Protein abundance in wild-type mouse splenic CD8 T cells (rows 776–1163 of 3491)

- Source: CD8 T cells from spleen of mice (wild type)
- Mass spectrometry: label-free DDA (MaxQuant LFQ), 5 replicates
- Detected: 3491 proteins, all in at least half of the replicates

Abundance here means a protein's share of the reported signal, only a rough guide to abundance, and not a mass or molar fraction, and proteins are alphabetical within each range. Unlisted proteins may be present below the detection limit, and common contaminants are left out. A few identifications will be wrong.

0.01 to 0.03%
Gene	Protein
Aak1	AP2-associated protein kinase 1
Ablim1	Actin-binding LIM protein 1
Abracl	Costars family protein ABRACL
Acad9	Complex I assembly factor ACAD9, mitochondrial
Acadm	Medium-chain specific acyl-CoA dehydrogenase, mitochondrial
Acap1	Arf-GAP with coiled-coil, ANK repeat and PH domain-containing protein 1
Aco1	Cytoplasmic aconitate hydratase
Acot2/Acot1	Acyl-coenzyme A thioesterase 2, mitochondrial
Acot9/Acot10	Acyl-coenzyme A thioesterase 9, mitochondrial
Acss1	Acetyl-coenzyme A synthetase 2-like, mitochondrial
Acss2	Acetyl-coenzyme A synthetase, cytoplasmic
Actr1a	Alpha-centractin
Adk	Adenosine kinase
Adprh	ADP-ribosylhydrolase ARH1
Adss2	Adenylosuccinate synthetase isozyme 2
Afg2a	ATPase family gene 2 protein homolog A
Ahcyl2	Putative adenosylhomocysteinase 3
Aimp1	Aminoacyl tRNA synthase complex-interacting multifunctional protein 1
Ak2	Adenylate kinase 2, mitochondrial
Aldh18a1	Delta-1-pyrroline-5-carboxylate synthase
Anp32e	Acidic leucine-rich nuclear phosphoprotein 32 family member E
Anxa11	Annexin A11
Anxa2	Annexin A2
Ap1m1	AP-1 complex subunit mu-1
Ap2a1	AP-2 complex subunit alpha-1
Apbb1ip	Amyloid beta A4 precursor protein-binding family B member 1-interacting protein
Api5	Apoptosis inhibitor 5
Apmap	Adipocyte plasma membrane-associated protein
Aprt	Adenine phosphoribosyltransferase
Arf5	ADP-ribosylation factor 5
Arhgap25	Rho GTPase-activating protein 25
Arhgap4	Rho GTPase activating protein 4, isoform CRA_f
Arid1a	AT-rich interactive domain-containing protein 1A
Arpc3	Actin-related protein 2/3 complex subunit 3
Arpc5	Actin-related protein 2/3 complex subunit 5
Atp1b3	Sodium/potassium-transporting ATPase subunit beta-3
Atp2a2	Sarcoplasmic/endoplasmic reticulum calcium ATPase 2
Atp5pd	ATP synthase peripheral stalk subunit d, mitochondrial
Atp6v1a	V-type proton ATPase catalytic subunit A
Atp6v1b2	V-type proton ATPase subunit B, brain isoform
B2m	Beta-2-microglobulin
Baz1b	Tyrosine-protein kinase BAZ1B
Bclaf1	Bcl-2-associated transcription factor 1
Bin1	Myc box-dependent-interacting protein 1
Blmh	Bleomycin hydrolase
Blvra	Biliverdin reductase A
Bms1	BMS1 homolog, ribosome assembly protein (Yeast)
Btf3	Transcription factor BTF3
Cab39	Calcium-binding protein 39
Capn2	Calpain-2 catalytic subunit
Casp8	Caspase-8
Cast	Calpastatin
Cat	Catalase
Cbfb	Core-binding factor subunit beta
Cbx5	Chromobox protein homolog 5
Ccar1	Cell division cycle and apoptosis regulator protein 1
Cd3e	T-cell surface glycoprotein CD3 epsilon chain
Cd5	T-cell surface glycoprotein CD5
Cd8b	T-cell surface glycoprotein CD8 beta chain
Cdc73	Parafibromin
Chordc1	Cysteine and histidine-rich domain-containing protein 1
Cmas	N-acylneuraminate cytidylyltransferase
Cmpk2	UMP-CMP kinase 2, mitochondrial
Cmtr1	Cap-specific mRNA (nucleoside-2'-O-)-methyltransferase 1
Cnot1	CCR4-NOT transcription complex subunit 1
Cope	Coatomer subunit epsilon
Cox5a	Cytochrome c oxidase subunit 5A, mitochondrial
Cox5b	Cytochrome c oxidase subunit 5B, mitochondrial
Cpne3	Copine-3
Cpsf1	Cleavage and polyadenylation specificity factor subunit 1
Cpsf3	Cleavage and polyadenylation specificity factor subunit 3
Crkl	Crk-like protein
Csnk2a1	Casein kinase II subunit alpha
Csnk2b	Casein kinase II subunit beta
Csrp1	Cysteine and glycine-rich protein 1
Ctcf	Transcriptional repressor CTCF
Ctps2	CTP synthase 2
Ctsa	Lysosomal protective protein
Ctsc	Dipeptidyl peptidase 1
Cuta	Protein CutA
Cyb5r3	NADH-cytochrome b5 reductase 3
Cybc1	Cytochrome b-245 chaperone 1
Cycs	Cytochrome c, somatic
Ddt	D-dopachrome decarboxylase
Ddx18	ATP-dependent RNA helicase DDX18
Ddx39a	ATP-dependent RNA helicase DDX39A
Ddx42	ATP-dependent RNA helicase DDX42
Ddx47	Probable ATP-dependent RNA helicase DDX47
Dgka	Diacylglycerol kinase alpha
Dis3	Exosome complex exonuclease RRP44
Dlst	Dihydrolipoyllysine-residue succinyltransferase component of 2-oxoglutarate dehydrogenase complex, mitochondrial
Dnajb1	DnaJ homolog subfamily B member 1
Dnajc13	DnaJ heat shock protein family (Hsp40) member C13
Dnajc7	DnaJ homolog subfamily C member 7
Dnajc8	DnaJ homolog subfamily C member 8
Dnm1l	Dynamin-1-like protein
Dock11	Dedicator of cytokinesis protein 11
Dpf2	Zinc finger protein ubi-d4
Dpm1	Dolichol-phosphate mannosyltransferase subunit 1
Dpp4	Dipeptidyl peptidase 4
Ebp	3-beta-hydroxysteroid-Delta(8),Delta(7)-isomerase
Eci1	Enoyl-CoA delta isomerase 1, mitochondrial
Eef1b	Elongation factor 1-beta
Eefsec	Selenocysteine-specific elongation factor
Ehd1	EH domain-containing protein 1
Eif1ax	Eukaryotic translation initiation factor 1A, X-chromosomal
Eif3f	Eukaryotic translation initiation factor 3 subunit F
Eif3h	Eukaryotic translation initiation factor 3 subunit H
Eif4g1	Eukaryotic translation initiation factor 4 gamma 1
Eif5b	Eukaryotic translation initiation factor 5B
Eloc	Elongin-C
Eml4	Echinoderm microtubule-associated protein-like 4
Erp44	Endoplasmic reticulum resident protein 44
Etfdh	Electron transfer flavoprotein-ubiquinone oxidoreductase, mitochondrial
Exosc2	Exosome complex component RRP4
Exosc3	KH_dom_type_1 domain-containing protein
Fdxr	NADPH:adrenodoxin oxidoreductase, mitochondrial
Fh	Fumarate hydratase, mitochondrial
Fkbp1a	Peptidyl-prolyl cis-trans isomerase FKBP1A
Fkbp5	Peptidyl-prolyl cis-trans isomerase FKBP5
Fn1	Fibronectin
Fnbp1	Formin-binding protein 1
Frg1	Protein FRG1
Ftl1	Ferritin light chain 1
Fyn	Tyrosine-protein kinase Fyn
Galk1	Galactokinase
Galk2	N-acetylgalactosamine kinase
Gatad2a	Transcriptional repressor p66 alpha
Gbp7	Guanylate-binding protein 7
Gcn1	Stalled ribosome sensor GCN1
Gdi1	Rab GDP dissociation inhibitor alpha
Gimap8	GTPase IMAP family member 8
Git2	ARF GTPase-activating protein GIT2
Glb1	Beta-galactosidase
Glipr2	Golgi-associated plant pathogenesis-related protein 1
Glo1	Lactoylglutathione lyase
Glrx3	Glutaredoxin-3
Gm2a	Ganglioside GM2 activator
Gm49804	Predicted gene, 49804
Gmfb	Glia maturation factor beta
Gnl3	Guanine nucleotide-binding protein-like 3
Gpd2	Glycerol-3-phosphate dehydrogenase, mitochondrial
Gspt1	Eukaryotic peptide chain release factor GTP-binding subunit ERF3A
Gtf2i	General transcription factor II-I
Gtpbp1	GTP-binding protein 1
H2-Q7/H2-Q9	H-2 class I histocompatibility antigen, Q7 alpha chain
Heatr1	HEAT repeat-containing 1
Hibch	3-hydroxyisobutyryl-CoA hydrolase, mitochondrial
Hnrnph2	Heterogeneous nuclear ribonucleoprotein H2
Hnrnpll	Heterogeneous nuclear ribonucleoprotein L-like
Hsd17b4	Peroxisomal multifunctional enzyme type 2
Huwe1	E3 ubiquitin-protein ligase HUWE1
Iars2	Isoleucine--tRNA ligase, mitochondrial
Ide	Insulin-degrading enzyme
Idh3g	Isocitrate dehydrogenase [NAD] subunit gamma 1, mitochondrial
Igtp	Immunity-related GTPase family M protein 3
Ikbkb	Inhibitor of nuclear factor kappa-B kinase subunit beta
Ikzf3	Zinc finger protein Aiolos
Inpp1	Inositol polyphosphate 1-phosphatase
Irgm1	Immunity-related GTPase family M protein 1
Isoc1	Isochorismatase domain-containing protein 1
Isyna1	Inositol-3-phosphate synthase 1
Jak1	Tyrosine-protein kinase JAK1
Kif5b	Kinesin-1 heavy chain
Lap3	Cytosol aminopeptidase
Lcp2	Lymphocyte cytosolic protein 2
Letm1	Mitochondrial proton/calcium exchanger protein
Lgals3bp	Galectin-3-binding protein
Lgals9	Galectin-9
Lonp1	Lon protease homolog, mitochondrial
Lpxn	Leupaxin
Lrch4	Leucine-rich repeat and calponin homology domain-containing protein 4
Lrrc47	Leucine-rich repeat-containing protein 47
Lrrfip1	Leucine-rich repeat flightless-interacting protein 1
Lsm2	U6 snRNA-associated Sm-like protein LSm2
Lsm8	U6 snRNA-associated Sm-like protein LSm8
Luc7l3	Luc7-like protein 3
Ly6c2/Ly6c1	Lymphocyte antigen 6C2
Mars1	Methionine--tRNA ligase, cytoplasmic
Mbnl1/Mbnl2	Muscleblind-like protein 1
Mcts1	Malignant T-cell-amplified sequence 1
Mdp1	Magnesium-dependent phosphatase 1
Metap2	Methionine aminopeptidase 2
Msh2	DNA mismatch repair protein Msh2
Myg1	MYG1 exonuclease
Myo1f	Unconventional myosin-If
Naa15	N-alpha-acetyltransferase 15, NatA auxiliary subunit
Naga	Alpha-N-acetylgalactosaminidase
Nars1	Asparagine--tRNA ligase, cytoplasmic
Nat10	RNA cytidine acetyltransferase
Ncbp1	Nuclear cap-binding protein subunit 1
Nceh1	Neutral cholesterol ester hydrolase 1
Nckap1l	Nck-associated protein 1-like
Ndufa10	NADH dehydrogenase [ubiquinone] 1 alpha subcomplex subunit 10, mitochondrial
Ndufa12	NADH dehydrogenase [ubiquinone] 1 alpha subcomplex subunit 12
Ndufs2	NADH dehydrogenase [ubiquinone] iron-sulfur protein 2, mitochondrial
Ndufs3	NADH dehydrogenase [ubiquinone] iron-sulfur protein 3, mitochondrial
Nfkb1	Nuclear factor NF-kappa-B p105 subunit
Nit2	Omega-amidase NIT2
Nme1	Nucleoside diphosphate kinase A
Nmi	N-myc-interactor
Nmt1	Glycylpeptide N-tetradecanoyltransferase 1
Nolc1	Nucleolar and coiled-body phosphoprotein 1
Nop2	28S rRNA (cytosine-C(5))-methyltransferase
Npepl1	Probable aminopeptidase NPEPL1
Npepps	Puromycin-sensitive aminopeptidase
Nucks1	Nuclear ubiquitous casein and cyclin-dependent kinase substrate 1
Nup133	Nuclear pore complex protein Nup133
Nup160	Nuclear pore complex protein Nup160
Nxf1	Nuclear RNA export factor 1
Oas3	2'-5'-oligoadenylate synthase 3
Oat	Ornithine aminotransferase, mitochondrial
Opa1	Dynamin-like GTPase OPA1, mitochondrial
Oxsr1	Serine/threonine-protein kinase OSR1
P70355	Gag-pro-pol polyprotein
Pabpn1	Polyadenylate-binding protein 2
Padi2	Protein-arginine deiminase type-2
Pafah1b1	Platelet-activating factor acetylhydrolase IB subunit beta
Parn	Poly(A)-specific ribonuclease PARN
Parp3	Protein mono-ADP-ribosyltransferase PARP3
Pde2a	cGMP-dependent 3',5'-cyclic phosphodiesterase
Pdk1	[Pyruvate dehydrogenase (acetyl-transferring)] kinase isozyme 1, mitochondrial
Pepd	Xaa-Pro dipeptidase
Pfkl	ATP-dependent 6-phosphofructokinase, liver type
Phf5a	PHD finger-like domain-containing protein 5A
Phpt1	14 kDa phosphohistidine phosphatase
Pik3cd	Phosphatidylinositol 4,5-bisphosphate 3-kinase catalytic subunit delta isoform
Pik3r1	Phosphatidylinositol 3-kinase regulatory subunit alpha
Pitrm1	Presequence protease, mitochondrial
Plcg1	1-phosphatidylinositol 4,5-bisphosphate phosphodiesterase gamma-1
Pld3	5'-3' exonuclease PLD3
Plrg1	Pleiotropic regulator 1
Polr2c	DNA-directed RNA polymerase II subunit RPB3
Ppid	Peptidyl-prolyl cis-trans isomerase D
Ppih	Peptidyl-prolyl cis-trans isomerase H
Ppm1g	Protein phosphatase 1G
Ppp1cb	Serine/threonine-protein phosphatase PP1-beta catalytic subunit
Ppp1r12a	Protein phosphatase 1 regulatory subunit 12A
Ppp1r7	Protein phosphatase 1 regulatory subunit 7
Ppp2r2a	Serine/threonine-protein phosphatase 2A 55 kDa regulatory subunit B alpha isoform
Ppp6c	Serine/threonine-protein phosphatase 6 catalytic subunit
Ppp6r1	Serine/threonine-protein phosphatase 6 regulatory subunit 1
Prdx5	Peroxiredoxin-5, mitochondrial
Prkca	Protein kinase C alpha type
Prkcq	Protein kinase C theta type
Prpf3	U4/U6 small nuclear ribonucleoprotein Prp3
Prpf31	U4/U6 small nuclear ribonucleoprotein Prp31
Prpf4	U4/U6 small nuclear ribonucleoprotein Prp4
Prpsap1	Phosphoribosyl pyrophosphate synthase-associated protein 1
Prpsap2	Phosphoribosyl pyrophosphate synthase-associated protein 2
Psat1	Phosphoserine aminotransferase
Psmb7	Proteasome subunit beta type-7
Psmc6	26S proteasome regulatory subunit 10B
Psmd4	VWFA domain-containing protein
Psmd7	26S proteasome non-ATPase regulatory subunit 7
Pspc1	Paraspeckle component 1
Ptk2b	Protein-tyrosine kinase 2-beta
Ptma	Prothymosin alpha
Ptpn1	Tyrosine-protein phosphatase non-receptor type 1
Ptpn12	Tyrosine-protein phosphatase non-receptor type 12
Pura	Transcriptional activator protein Pur-alpha
Purb	Transcriptional regulator protein Pur-beta
Pycard	Apoptosis-associated speck-like protein containing a CARD
Rab14	Ras-related protein Rab-14
Rab1a	Ras-related protein Rab-1A
Rab1b	Ras-related protein Rab-1B
Rab2a	Ras-related protein Rab-2A
Rab8a	Ras-related protein Rab-8A
Rac1/Rac3	Ras-related C3 botulinum toxin substrate 1
Rad21	Double-strand-break repair protein rad21 homolog
Rad23b	UV excision repair protein RAD23 homolog B
Rae1	mRNA export factor
Ranbp1	Ran-specific GTPase-activating protein
Ranbp3	Ran-binding protein 3
Rangap1	Ran GTPase-activating protein 1
Rasa3	Ras GTPase-activating protein 3
Rasgrp2	RAS guanyl-releasing protein 2
Rdx	Radixin
Ripor2	Rho family-interacting cell polarization regulator 2
Rnh1	Ribonuclease inhibitor
Rnpep	Aminopeptidase B
Rpl35	Large ribosomal subunit protein uL29
Rpl36a	Large ribosomal subunit protein eL42
Rpl37a	Large ribosomal subunit protein eL43
Rps19	Small ribosomal subunit protein eS19
Rps21	Small ribosomal subunit protein eS21
Rps25	Small ribosomal subunit protein eS25
Rps28	Small ribosomal subunit protein eS28
Rras2	Ras-related protein R-Ras2
Rrp12	RRP12-like protein
Rrp9	U3 small nucleolar RNA-interacting protein 2
Runx3	Runt-related transcription factor 3
Sacm1l	Phosphatidylinositol-3-phosphatase SAC1
Safb	Scaffold attachment factor B1
Sar1a	Small COPII coat GTPase SAR1A
Sash3	SAM and SH3 domain-containing protein 3
Satb1	DNA-binding protein SATB1
Sbds	Ribosome maturation protein SBDS
Sec11a	Signal peptidase complex catalytic subunit SEC11A
Sec13	Protein SEC13 homolog
Sec24c	SEC24 homolog C, COPII coat complex component
Sec61a1/Sec61a2	Protein transport protein Sec61 subunit alpha isoform 1
Septin11	Septin-11
Serpinb9	Leukocyte elastase inhibitor
Sf3a2	Splicing factor 3A subunit 2
Sgsh	Heparan N-sulfatase
Sh2d1a	SH2 domain-containing protein 1A
Sin3a	Paired amphipathic helix protein Sin3a
Skic8	Superkiller complex protein 8
Slc25a11	Mitochondrial 2-oxoglutarate/malate carrier protein
Smarcd2	SWI/SNF-related matrix-associated actin-dependent regulator of chromatin subfamily D member 2
Smu1	WD40 repeat-containing protein SMU1
Snrpa	U1 small nuclear ribonucleoprotein A
Snrpa1	U2 small nuclear ribonucleoprotein A'
Snrpd2	Small nuclear ribonucleoprotein Sm D2
Snu13	NHP2-like protein 1
Snw1	SNW domain-containing protein 1
Snx2	Sorting nexin-2
Sod2	Superoxide dismutase [Mn], mitochondrial
Spcs3	Signal peptidase complex subunit 3
Spn	Leukosialin
Spr	Sepiapterin reductase
Srm	Spermidine synthase
Srp54	Signal recognition particle subunit SRP54
Srp72	Signal recognition particle subunit SRP72
Srpk1	SRSF protein kinase 1
Srrm1	Serine/arginine repetitive matrix protein 1
Srsf10	Serine/arginine-rich splicing factor 10
Srsf5	Serine/arginine-rich splicing factor 5
Ssbp1	Single-stranded DNA-binding protein, mitochondrial
Stag2	Cohesin subunit SA-2
Stat5a	Signal transducer and activator of transcription 5A
Stim1	Stromal interaction molecule 1
Sting1	Stimulator of interferon genes protein
Stk24	Serine/threonine-protein kinase 24
Stk38	Serine/threonine-protein kinase 38
Stoml2	Stomatin-like protein 2, mitochondrial
Strap	Serine-threonine kinase receptor-associated protein
Strn	Striatin
Stt3a	Dolichyl-diphosphooligosaccharide--protein glycosyltransferase subunit STT3A
Sumo1	Small ubiquitin-related modifier 1
Supt6h	Transcription elongation factor SPT6
Surf4	Surfeit locus protein 4
Surf6	Surfeit locus protein 6
Sympk	Symplekin
Tbcb	Tubulin-folding cofactor B
Tial1	Nucleolysin TIAR
Tmed9	Transmembrane emp24 domain-containing protein 9
Tmem43	Transmembrane protein 43
Tnpo1	Transportin-1
Tomm40	Mitochondrial import receptor subunit TOM40 homolog
Tor1aip1	Torsin-1A-interacting protein 1
Tpm3	Tpm3 protein
Tpr	Nucleoprotein TPR
Trnt1	CCA tRNA nucleotidyltransferase 1, mitochondrial
Tsnax	Translin-associated protein X
Tsr1	Pre-rRNA-processing protein TSR1 homolog
Ttc38	Tetratricopeptide repeat protein 38
Ttll12	Tubulin--tyrosine ligase-like protein 12
Txndc17	Thioredoxin domain-containing protein 17
U2surp	U2 snRNP-associated SURP motif-containing protein
Uba6	Ubiquitin-like modifier-activating enzyme 6
Ube2d3	Ubiquitin-conjugating enzyme E2 D3
Ube2k	Ubiquitin-conjugating enzyme E2 K
Ube2m	NEDD8-conjugating enzyme Ubc12
Ube2v2	Ubiquitin-conjugating enzyme E2 variant 2
Uchl3/Uchl4	Ubiquitin carboxyl-terminal hydrolase isozyme L3
Umps	Uridine 5'-monophosphate synthase
Unc13d	Protein unc-13 homolog D
Unkl	Putative E3 ubiquitin-protein ligase UNKL
Uqcrfs1	Cytochrome b-c1 complex subunit Rieske, mitochondrial
Usp14	Ubiquitin carboxyl-terminal hydrolase 14
Usp39	Ubiquitin carboxyl-terminal hydrolase 39
Utp18	U3 small nucleolar RNA-associated protein 18 homolog
Vapa	Vesicle-associated membrane protein-associated protein A
Vrk3	Serine/threonine-protein kinase VRK3
Vwa5a	von Willebrand factor A domain-containing protein 5A
Was	Actin nucleation-promoting factor WAS
Wdr43	WD repeat-containing protein 43
Wdr82	WD repeat-containing protein 82
Xpo5	Exportin-5
Xrcc5	X-ray repair cross-complementing protein 5
Xrcc6	X-ray repair cross-complementing protein 6
Yars1	Tyrosine--tRNA ligase, cytoplasmic
Ybx1	Y-box-binding protein 1
Ywhag	14-3-3 protein gamma
Ywhah	14-3-3 protein eta
Zc3hav1	Zinc finger CCCH-type antiviral protein 1